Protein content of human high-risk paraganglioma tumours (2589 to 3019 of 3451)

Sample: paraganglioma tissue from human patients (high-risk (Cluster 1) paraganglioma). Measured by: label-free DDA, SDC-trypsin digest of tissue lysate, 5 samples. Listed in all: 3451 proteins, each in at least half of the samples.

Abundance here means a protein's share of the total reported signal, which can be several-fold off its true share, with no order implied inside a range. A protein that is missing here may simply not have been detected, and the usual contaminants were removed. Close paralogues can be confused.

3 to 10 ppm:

| gene | name |
| --- | --- |
| ABCB1 | ATP-dependent translocase ABCB1 |
| ABCC1 | Multidrug resistance-associated protein 1 |
| ABCF3 | ATP-binding cassette sub-family F member 3 |
| ABHD16A | Phosphatidylserine lipase ABHD16A |
| ABI1 | Abl interactor 1 |
| ACAA1 | 3-ketoacyl-CoA thiolase, peroxisomal |
| ACAP2 | Arf-GAP with coiled-coil, ANK repeat and PH domain-containing protein 2 |
| ACSS2 | Acetyl-coenzyme A synthetase, cytoplasmic |
| ADPRS | ADP-ribosylhydrolase ARH3 |
| ADSS1 | Adenylosuccinate synthetase isozyme 1 |
| AGFG1 | Arf-GAP domain and FG repeat-containing protein 1 |
| AGO1/AGO4 | Protein argonaute-1 |
| AGO3 | Protein argonaute-3 |
| AGPS | Alkyldihydroxyacetonephosphate synthase, peroxisomal |
| AHNAK2 | Protein AHNAK2 |
| AKT1 | RAC-alpha serine/threonine-protein kinase |
| ALDH3A2 | Aldehyde dehydrogenase family 3 member A2 |
| ALDH4A1 | Delta-1-pyrroline-5-carboxylate dehydrogenase, mitochondrial |
| AMPD3 | AMP deaminase 3 |
| ANPEP | Aminopeptidase N |
| AP2S1 | AP-2 complex subunit sigma |
| AP3B2 | AP-3 complex subunit beta-2 |
| AP3S1 | AP-3 complex subunit sigma-1 |
| ARFGAP3 | ADP-ribosylation factor GTPase-activating protein 3 |
| ARFGEF1 | Brefeldin A-inhibited guanine nucleotide-exchange protein 1 |
| ARHGAP18 | Rho GTPase-activating protein 18 |
| ARHGEF12 | Rho guanine nucleotide exchange factor 12 |
| ARIH1 | E3 ubiquitin-protein ligase ARIH1 |
| ARL6IP1 | ADP-ribosylation factor-like protein 6-interacting protein 1 |
| ASNS | Asparagine synthetase [glutamine-hydrolyzing] |
| ATG5 | Autophagy protein 5 |
| ATG7 | Ubiquitin-like modifier-activating enzyme ATG7 |
| ATP2A3 | Sarcoplasmic/endoplasmic reticulum calcium ATPase 3 |
| BACC1 | BPTF-associated chromatin complex component 1 |
| BAG5 | BAG family molecular chaperone regulator 5 |
| BAZ1B | Tyrosine-protein kinase BAZ1B |
| BCAS2 | Pre-mRNA-splicing factor SPF27 |
| BRCC3 | Lys-63-specific deubiquitinase BRCC36 |
| BZW2 | eIF5-mimic protein 1 |
| C12orf57 | Protein C10 |
| C17orf75 | Protein Njmu-R1 |
| C19orf25 | UPF0449 protein C19orf25 |
| CADPS | Calcium-dependent secretion activator 1 |
| CAMK2G | Calcium/calmodulin-dependent protein kinase type II subunit gamma |
| CASK | Peripheral plasma membrane protein CASK |
| CCNY/CCNYL1/CCNYL2 | Cyclin-Y |
| CD68 | Macrosialin |
| CEP170 | Centrosomal protein of 170 kDa |
| CEP44 | Centrosomal protein of 44 kDa |
| CERS2 | Ceramide synthase 2 |
| CERT1 | Ceramide transfer protein |
| CHCHD6 | MICOS complex subunit MIC25 |
| CHERP | Calcium homeostasis endoplasmic reticulum protein |
| CHMP2A | Charged multivesicular body protein 2a |
| CHMP6 | Charged multivesicular body protein 6 |
| CHORDC1 | Cysteine and histidine-rich domain-containing protein 1 |
| CHTOP | Chromatin target of PRMT1 protein |
| CIAO1 | Probable cytosolic iron-sulfur protein assembly protein CIAO1 |
| CIAO2B | Cytosolic iron-sulfur assembly component 2B |
| CLIC2 | Chloride intracellular channel protein 2 |
| CLVS2 | Clavesin-2 |
| COG3 | Conserved oligomeric Golgi complex subunit 3 |
| COLGALT1 | Procollagen galactosyltransferase 1 |
| COMMD7 | COMM domain-containing protein 7 |
| COPS7B | COP9 signalosome complex subunit 7b |
| COPS9 | COP9 signalosome complex subunit 9 |
| COQ9 | Ubiquinone biosynthesis protein COQ9, mitochondrial |
| CPM | Carboxypeptidase M |
| CPN2 | Carboxypeptidase N subunit 2 |
| CPSF7 | Cleavage and polyadenylation specificity factor subunit 7 |
| CPVL | Probable serine carboxypeptidase CPVL |
| CRAT | Carnitine O-acetyltransferase |
| CREB1 | Cyclic AMP-responsive element-binding protein 1 |
| CRELD1 | Protein disulfide isomerase CRELD1 |
| CRYZL1 | Quinone oxidoreductase-like protein 1 |
| CSDE1 | Cold shock domain-containing protein E1 |
| CSTF1 | Cleavage stimulation factor subunit 1 |
| CSTF3 | Cleavage stimulation factor subunit 3 |
| CTBP2 | C-terminal-binding protein 2 |
| CUL2 | Cullin-2 |
| CUL4A | Cullin-4A |
| CUL5 | Cullin-5 |
| DBT | Lipoamide acyltransferase component of branched-chain alpha-keto acid dehydrogenase complex, mitochondrial |
| DCAF7 | DDB1- and CUL4-associated factor 7 |
| DCTN5 | Dynactin subunit 5 |
| DDX19B | ATP-dependent RNA helicase DDX19B |
| DDX23 | Probable ATP-dependent RNA helicase DDX23 |
| DEPTOR | DEP domain-containing mTOR-interacting protein |
| DERL1 | Derlin-1 |
| DFFA | DNA fragmentation factor subunit alpha |
| DHX30 | ATP-dependent RNA helicase DHX30 |
| DNAJB4 | DnaJ homolog subfamily B member 4 |
| DNAJC19 | Mitochondrial import inner membrane translocase subunit TIM14 |
| DNAJC9 | DnaJ homolog subfamily C member 9 |
| DNM3 | Dynamin-3 |
| DR1 | Protein Dr1 |
| EBP | 3-beta-hydroxysteroid-Delta(8),Delta(7)-isomerase |
| EGFLAM | Pikachurin |
| EIF2B4 | Translation initiation factor eIF2B subunit delta |
| EIPR1 | EARP and GARP complex-interacting protein 1 |
| ELANE | Neutrophil elastase |
| ELMO1 | Engulfment and cell motility protein 1 |
| ELP1 | Elongator complex protein 1 |
| EMC2 | ER membrane protein complex subunit 2 |
| EMC7 | Endoplasmic reticulum membrane protein complex subunit 7 |
| ENAH | Protein enabled homolog |
| ENPP1 | Ectonucleotide pyrophosphatase/phosphodiesterase family member 1 |
| EPS15 | Epidermal growth factor receptor substrate 15 |
| EPS8 | Epidermal growth factor receptor kinase substrate 8 |
| ERGIC2 | Endoplasmic reticulum-Golgi intermediate compartment protein 2 |
| ERI3 | ERI1 exoribonuclease 3 |
| ERLIN1 | Erlin-1 |
| ERMP1 | Endoplasmic reticulum metallopeptidase 1 |
| EXOC3 | Exocyst complex component 3 |
| EXOC6B | Exocyst complex component 6B |
| FADD | FAS-associated death domain protein |
| FAM210B | Protein FAM210B, mitochondrial |
| FARP1 | FERM, ARHGEF and pleckstrin domain-containing protein 1 |
| FCGRT | IgG receptor FcRn large subunit p51 |
| FETUB | Fetuin-B |
| FKBP7 | Peptidyl-prolyl cis-trans isomerase FKBP7 |
| FKBP9/FKBP9P1 | Peptidyl-prolyl cis-trans isomerase FKBP9 |
| FMNL3/FMNL2 | Formin-like protein 3 |
| FMR1 | Fragile X messenger ribonucleoprotein 1 |
| FN3KRP | Ketosamine-3-kinase |
| FNTB | Protein farnesyltransferase subunit beta |
| FUNDC2 | FUN14 domain-containing protein 2 |
| FXN | Frataxin, mitochondrial |
| G6PC3 | Glucose-6-phosphatase 3 |
| GBP1/GBP3 | Guanylate-binding protein 1 |
| GCLM | Glutamate--cysteine ligase regulatory subunit |
| GDAP1L1 | Ganglioside-induced differentiation-associated protein 1-like 1 |
| GGA2 | ADP-ribosylation factor-binding protein GGA2 |
| GIMAP1 | GTPase IMAP family member 1 |
| GMFB | Glia maturation factor beta |
| GOLGA4 | Golgin subfamily A member 4 |
| GOLM2 | Protein GOLM2 |
| GOLPH3 | Golgi phosphoprotein 3 |
| GSK3B | Glycogen synthase kinase-3 beta |
| HBS1L | HBS1-like protein |
| HCCS | Holocytochrome c-type synthase |
| HCLS1 | Hematopoietic lineage cell-specific protein |
| HIP1 | Huntingtin-interacting protein 1 |
| HLA-DRA | HLA class II histocompatibility antigen, DR alpha chain |
| HMOX2 | Heme oxygenase 2 |
| HNMT | Histamine N-methyltransferase |
| HSBP1 | Heat shock factor-binding protein 1 |
| HSPA12A | Heat shock 70 kDa protein 12A |
| HSPA12B | Heat shock 70 kDa protein 12B |
| HTT | Huntingtin |
| HYCC1 | Hyccin |
| IBA57 | Iron-sulfur cluster assembly factor IBA57, mitochondrial |
| IGF2R | Cation-independent mannose-6-phosphate receptor |
| IGHV3-33 | Immunoglobulin heavy variable 3-33 |
| IGKV1-8/IGKV1-9/IGKV1-27 | Immunoglobulin kappa variable 1-8 |
| INPP4A | Inositol polyphosphate-4-phosphatase type I A |
| INSR | Insulin receptor |
| IRGQ | Immunity-related GTPase family Q protein |
| ISOC1 | Isochorismatase domain-containing protein 1 |
| ITFG1 | T-cell immunomodulatory protein |
| ITGA3 | Integrin alpha-3 |
| ITGA5 | Integrin alpha-5 |
| ITGB3 | Integrin beta-3 |
| JPT2 | Jupiter microtubule associated homolog 2 |
| KBTBD11 | Kelch repeat and BTB domain-containing protein 11 |
| KIF2A/KIF2B | Kinesin-like protein KIF2A |
| KIFBP | KIF-binding protein |
| KLC4 | Kinesin light chain 4 |
| LBR | Delta(14)-sterol reductase LBR |
| LDB3 | LIM domain-binding protein 3 |
| LIMCH1 | LIM and calponin homology domains-containing protein 1 |
| LIMS2 | LIM and senescent cell antigen-like-containing domain protein 2 |
| LIN7A/LIN7C/LIN7B | Protein lin-7 homolog A |
| LMBRD2 | G-protein coupled receptor-associated protein LMBRD2 |
| LMCD1 | LIM and cysteine-rich domains protein 1 |
| LPCAT1 | Lysophosphatidylcholine acyltransferase 1 |
| LRRC4B | Leucine-rich repeat-containing protein 4B |
| LRSAM1 | E3 ubiquitin-protein ligase LRSAM1 |
| LSAMP | Limbic system-associated membrane protein |
| LSM1 | U6 snRNA-associated Sm-like protein LSm1 |
| LSM6 | U6 snRNA-associated Sm-like protein LSm6 |
| LSM7 | U6 snRNA-associated Sm-like protein LSm7 |
| LTBP4 | Latent-transforming growth factor beta-binding protein 4 |
| LUC7L3 | Luc7-like protein 3 |
| MAGOHB | Protein mago nashi homolog 2 |
| MAIP1 | m-AAA protease-interacting protein 1, mitochondrial |
| MAP2K4 | Dual specificity mitogen-activated protein kinase kinase 4 |
| MCCC1 | Methylcrotonoyl-CoA carboxylase subunit alpha, mitochondrial |
| MCFD2 | Multiple coagulation factor deficiency protein 2 |
| MFAP5 | Microfibrillar-associated protein 5 |
| MFSD10 | Major facilitator superfamily domain-containing protein 10 |
| MGST2 | Microsomal glutathione S-transferase 2 |
| MICAL1 | [F-actin]-monooxygenase MICAL1 |
| MMGT1 | ER membrane protein complex subunit 5 |
| MMP24OS | Protein MMP24OS |
| MNDA | Myeloid cell nuclear differentiation antigen |
| MRE11 | Double-strand break repair protein MRE11 |
| MRPL10 | Large ribosomal subunit protein uL10m |
| MRPL11 | Large ribosomal subunit protein uL11m |
| MRPL21 | Large ribosomal subunit protein bL21m |
| MRPL28 | Large ribosomal subunit protein bL28m |
| MRPL3 | Large ribosomal subunit protein uL3m |
| MRPL37 | Large ribosomal subunit protein mL37 |
| MRPL38 | Large ribosomal subunit protein mL38 |
| MRPL4 | Large ribosomal subunit protein uL4m |
| MRPL40 | Large ribosomal subunit protein mL40 |
| MRPL50 | Large ribosomal subunit protein mL50 |
| MRPL53 | Large ribosomal subunit protein mL53 |
| MRPL55 | Large ribosomal subunit protein mL55 |
| MRPS30 | Large ribosomal subunit protein mL65 |
| MRPS5 | Small ribosomal subunit protein uS5m |
| MTFR1L | Mitochondrial fission regulator 1-like |
| MTMR9 | Myotubularin-related protein 9 |
| MUSTN1 | Musculoskeletal embryonic nuclear protein 1 |
| MYBBP1A | Myb-binding protein 1A |
| NBAS | NBAS subunit of NRZ tethering complex |
| NCEH1 | Neutral cholesterol ester hydrolase 1 |
| NCOA7 | Nuclear receptor coactivator 7 |
| NDRG3 | Protein NDRG3 |
| NDUFAF4 | NADH dehydrogenase [ubiquinone] 1 alpha subcomplex assembly factor 4 |
| NDUFB5 | NADH dehydrogenase [ubiquinone] 1 beta subcomplex subunit 5, mitochondrial |
| NDUFB7 | NADH dehydrogenase [ubiquinone] 1 beta subcomplex subunit 7 |
| NECAP2 | Adaptin ear-binding coat-associated protein 2 |
| NEGR1 | Neuronal growth regulator 1 |
| NEK7 | Serine/threonine-protein kinase Nek7 |
| NELFB | Negative elongation factor B |
| NFIC | Nuclear factor 1 C-type |
| NHEJ1 | Non-homologous end-joining factor 1 |
| NHP2 | H/ACA ribonucleoprotein complex subunit 2 |
| NLN | Neurolysin, mitochondrial |
| NSDHL | Sterol-4-alpha-carboxylate 3-dehydrogenase, decarboxylating |
| NT5C | 5'(3')-deoxyribonucleotidase, cytosolic type |
| NT5DC1 | 5'-nucleotidase domain-containing protein 1 |
| NUP43 | Nucleoporin Nup43 |
| NUP54 | Nucleoporin p54 |
| NUP85 | Nuclear pore complex protein Nup85 |
| NUP88 | Nuclear pore complex protein Nup88 |
| OGT | UDP-N-acetylglucosamine--peptide N-acetylglucosaminyltransferase 110 kDa subunit |
| OSCP1 | Protein OSCP1 |
| PACS1 | Phosphofurin acidic cluster sorting protein 1 |
| PAIP1 | Polyadenylate-binding protein-interacting protein 1 |
| PAK1/PAK3 | Serine/threonine-protein kinase PAK 1 |
| PAPSS1 | Bifunctional 3'-phosphoadenosine 5'-phosphosulfate synthase 1 |
| PCID2 | PCI domain-containing protein 2 |
| PCNP | PEST proteolytic signal-containing nuclear protein |
| PCOLCE | Procollagen C-endopeptidase enhancer 1 |
| PCYT1A/PCYT1B | Choline-phosphate cytidylyltransferase A |
| PEX11B | Peroxisomal membrane protein 11B |
| PEX19 | Peroxisomal biogenesis factor 19 |
| PF4 | Platelet factor 4 |
| PGP | Glycerol-3-phosphate phosphatase |
| PHIP | PH-interacting protein |
| PHKB | Phosphorylase b kinase regulatory subunit beta |
| PHLDB1 | Pleckstrin homology-like domain family B member 1 |
| PIGT | GPI-anchor transamidase component PIGT |
| PIGU | GPI-anchor transamidase component PIGU |
| PIP4K2A | Phosphatidylinositol 5-phosphate 4-kinase type-2 alpha |
| PIP4K2B/PIP4K2A | Phosphatidylinositol 5-phosphate 4-kinase type-2 beta |
| PIP4P1 | Type 1 phosphatidylinositol 4,5-bisphosphate 4-phosphatase |
| PIP4P2 | Type 2 phosphatidylinositol 4,5-bisphosphate 4-phosphatase |
| PLCG1 | 1-phosphatidylinositol 4,5-bisphosphate phosphodiesterase gamma-1 |
| PLEKHO2 | Pleckstrin homology domain-containing family O member 2 |
| PLRG1 | Pleiotropic regulator 1 |
| PLSCR3 | Phospholipid scramblase 3 |
| PNPLA8 | Calcium-independent phospholipase A2-gamma |
| POGLUT3 | Protein O-glucosyltransferase 3 |
| POLR2C | DNA-directed RNA polymerase II subunit RPB3 |
| POLRMT | DNA-directed RNA polymerase, mitochondrial |
| PPFIBP1 | Liprin-beta-1 |
| PPFIBP2 | Liprin-beta-2 |
| PPP1R8 | Nuclear inhibitor of protein phosphatase 1 |
| PRKAB1 | 5'-AMP-activated protein kinase subunit beta-1 |
| PRPF40A | Pre-mRNA-processing factor 40 homolog A |
| PRUNE2 | Protein prune homolog 2 |
| PTCD3 | Small ribosomal subunit protein mS39 |
| PTGR3 | Prostaglandin reductase 3 |
| PTPN12 | Tyrosine-protein phosphatase non-receptor type 12 |
| PUDP | Pseudouridine-5'-phosphatase |
| PUS1 | Pseudouridylate synthase 1 homolog |
| PYCR1 | Pyrroline-5-carboxylate reductase 1, mitochondrial |
| PYGL | Glycogen phosphorylase, liver form |
| PYM1 | Partner of Y14 and mago |
| PYURF | Protein preY, mitochondrial |
| Q6ZSR9 | Uncharacterized protein FLJ45252 |
| QNG1 | Queuosine 5'-phosphate N-glycosylase/hydrolase |
| QSOX2 | Sulfhydryl oxidase 2 |
| RAB13 | Ras-related protein Rab-13 |
| RAB31 | Ras-related protein Rab-31 |
| RAB4A | Ras-related protein Rab-4A |
| RAB4B | Ras-related protein Rab-4B |
| RABEP1 | Rab GTPase-binding effector protein 1 |
| RABGGTA | Geranylgeranyl transferase type-2 subunit alpha |
| RAD21 | Double-strand-break repair protein rad21 homolog |
| RAE1 | mRNA export factor RAE1 |
| RAP2B | Ras-related protein Rap-2b |
| RAVER1 | Ribonucleoprotein PTB-binding 1 |
| RBBP9 | Serine hydrolase RBBP9 |
| RBM12 | RNA-binding protein 12 |
| RBM4 | RNA-binding protein 4 |
| RBMS1 | RNA-binding motif, single-stranded-interacting protein 1 |
| RBPMS | RNA-binding protein with multiple splicing |
| RCOR1 | REST corepressor 1 |
| RDH13 | Retinol dehydrogenase 13 |
| RELA | Transcription factor p65 |
| RELCH | RAB11-binding protein RELCH |
| RETREG3 | Reticulophagy regulator 3 |
| REXO2 | Oligoribonuclease, mitochondrial |
| RHEB | GTP-binding protein Rheb |
| RIC8A | Chaperone Ric-8A |
| RIDA | 2-iminobutanoate/2-iminopropanoate deaminase |
| ROGDI | Protein rogdi homolog |
| RPL36AL/RPL36A | Ribosomal protein eL42-like |
| RRAGA/RRAGB | Ras-related GTP-binding protein A |
| RTL8C/RTL8A/RTL8B | Retrotransposon Gag-like protein 8C |
| RUNDC3A | RUN domain-containing protein 3A |
| SAMD4B | Protein Smaug homolog 2 |
| SARS2 | Serine--tRNA ligase, mitochondrial |
| SCAF4 | SR-related and CTD-associated factor 4 |
| SCAMP2 | Secretory carrier-associated membrane protein 2 |
| SCRN3 | Secernin-3 |
| SDHB | Succinate dehydrogenase [ubiquinone] iron-sulfur subunit, mitochondrial |
| SDR39U1 | Epimerase family protein SDR39U1 |
| SELENOI | Ethanolaminephosphotransferase 1 |
| SF3B5 | Splicing factor 3B subunit 5 |
| SHFL | Shiftless antiviral inhibitor of ribosomal frameshifting protein |
| SHOC2 | Leucine-rich repeat protein SHOC-2 |
| SHPK | Sedoheptulokinase |
| SLC24A2 | Sodium/potassium/calcium exchanger 2 |
| SLC25A32 | Solute carrier family 25 member 32 |
| SLC27A1 | Long-chain fatty acid transport protein 1 |
| SLC27A3 | Long-chain fatty acid transport protein 3 |
| SLC30A7 | Zinc transporter 7 |
| SLC30A9 | Proton-coupled zinc antiporter SLC30A9, mitochondrial |
| SLC35E1 | Solute carrier family 35 member E1 |
| SLC3A2 | Amino acid transporter heavy chain SLC3A2 |
| SLC7A14 | Solute carrier family 7 member 14 |
| SLFN5 | Schlafen family member 5 |
| SMNDC1 | Survival of motor neuron-related-splicing factor 30 |
| SMPD3 | Sphingomyelin phosphodiesterase 3 |
| SNCG | Gamma-synuclein |
| SNRPB2 | U2 small nuclear ribonucleoprotein B'' |
| SNW1 | SNW domain-containing protein 1 |
| SNX4 | Sorting nexin-4 |
| SPATA20 | Spermatogenesis-associated protein 20 |
| SPATS2L | SPATS2-like protein |
| SPG7 | Mitochondrial inner membrane m-AAA protease component paraplegin |
| SPRYD7 | SPRY domain-containing protein 7 |
| SPTBN2 | Spectrin beta chain, non-erythrocytic 2 |
| SRC | Proto-oncogene tyrosine-protein kinase Src |
| SRPRB | Signal recognition particle receptor subunit beta |
| SRSF9 | Serine/arginine-rich splicing factor 9 |
| STAB1 | Stabilin-1 |
| STAG2 | Cohesin subunit SA-2 |
| STAM2 | Signal transducing adapter molecule 2 |
| STAT6 | Signal transducer and activator of transcription 6 |
| STK24/STK26 | Serine/threonine-protein kinase 24 |
| STUB1 | E3 ubiquitin-protein ligase CHIP |
| STX4 | Syntaxin-4 |
| STX5 | Syntaxin-5 |
| STXBP3 | Syntaxin-binding protein 3 |
| SUPT5H | Transcription elongation factor SPT5 |
| SUPV3L1 | ATP-dependent RNA helicase SUPV3L1, mitochondrial |
| SV2A | Synaptic vesicle glycoprotein 2A |
| SVIL | Supervillin |
| SYAP1 | Synapse-associated protein 1 |
| SYVN1 | E3 ubiquitin-protein ligase synoviolin |
| TAP1 | Antigen peptide transporter 1 |
| TAPBP | Tapasin |
| TBC1D24 | TBC1 domain family member 24 |
| TBCC | Tubulin-specific chaperone C |
| TBCE | Tubulin-specific chaperone E |
| TBK1 | Serine/threonine-protein kinase TBK1 |
| TCF25 | Ribosome quality control complex subunit TCF25 |
| TCOF1 | Treacle protein |
| THNSL1 | Threonine synthase-like 1 |
| THOC2 | THO complex subunit 2 |
| THOP1 | Thimet oligopeptidase |
| THYN1 | Thymocyte nuclear protein 1 |
| TIMM22 | Mitochondrial import inner membrane translocase subunit Tim22 |
| TIMM23 | Mitochondrial import inner membrane translocase subunit Tim23 |
| TIMM29 | Mitochondrial import inner membrane translocase subunit Tim29 |
| TIMMDC1 | Complex I assembly factor TIMMDC1, mitochondrial |
| TMED1 | Transmembrane emp24 domain-containing protein 1 |
| TMED5 | Transmembrane emp24 domain-containing protein 5 |
| TMED8 | Protein TMED8 |
| TMEM35A | Novel acetylcholine receptor chaperone |
| TMEM63B | Mechanosensitive cation channel TMEM63B |
| TMEM65 | Transmembrane protein 65 |
| TMOD2 | Tropomodulin-2 |
| TNFAIP8 | Tumor necrosis factor alpha-induced protein 8 |
| TNPO3 | Transportin-3 |
| TOMM34 | Mitochondrial import receptor subunit TOM34 |
| TOP1 | DNA topoisomerase 1 |
| TOR1AIP2 | Torsin-1A-interacting protein 2 |
| TRA2A | Transformer-2 protein homolog alpha |
| TRAPPC3 | Trafficking protein particle complex subunit 3 |
| TRAPPC5 | Trafficking protein particle complex subunit 5 |
| TRIM4 | E3 ubiquitin-protein ligase TRIM4 |
| TRIP6 | Thyroid receptor-interacting protein 6 |
| TRMT10C | tRNA methyltransferase 10 homolog C |
| TSC22D1/TSC22D2 | TSC22 domain family protein 1 |
| TSNAX | Translin-associated protein X |
| TSPAN7 | Tetraspanin-7 |
| TTC1 | Tetratricopeptide repeat protein 1 |
| TTC19 | Tetratricopeptide repeat protein 19, mitochondrial |
| TTN | Titin |
| TUBGCP3 | Gamma-tubulin complex component 3 |
| TXLNA | Alpha-taxilin |
| UACA | Uveal autoantigen with coiled-coil domains and ankyrin repeats |
| UBE2O | (E3-independent) E2 ubiquitin-conjugating enzyme |
| UBE2Q1 | Ubiquitin-conjugating enzyme E2 Q1 |
| UBE3A | Ubiquitin-protein ligase E3A |
| UBLCP1 | Ubiquitin-like domain-containing CTD phosphatase 1 |
| UBQLN4 | Ubiquilin-4 |
| UFSP2 | Ufm1-specific protease 2 |
| UQCC2 | Ubiquinol-cytochrome c reductase complex assembly factor 2 |
| USP10 | Ubiquitin carboxyl-terminal hydrolase 10 |
| USP47 | Ubiquitin carboxyl-terminal hydrolase 47 |
| VMP1 | Vacuole membrane protein 1 |
| VPS4A/FIGNL1 | Vacuolar protein sorting-associated protein 4A |
| VPS52 | Vacuolar protein sorting-associated protein 52 homolog |
| VWA8 | von Willebrand factor A domain-containing protein 8 |
| WDR12 | Ribosome biogenesis protein WDR12 |
| WDR37 | WD repeat-containing protein 37 |
| WFS1 | Wolframin |
| WNK1 | Serine/threonine-protein kinase WNK1 |
| YLPM1 | YLP motif-containing protein 1 |
| ZFPL1 | Zinc finger protein-like 1 |
| ZMPSTE24 | CAAX prenyl protease 1 homolog |
| ZNF326 | DBIRD complex subunit ZNF326 |
| ZNRD2 | Protein ZNRD2 |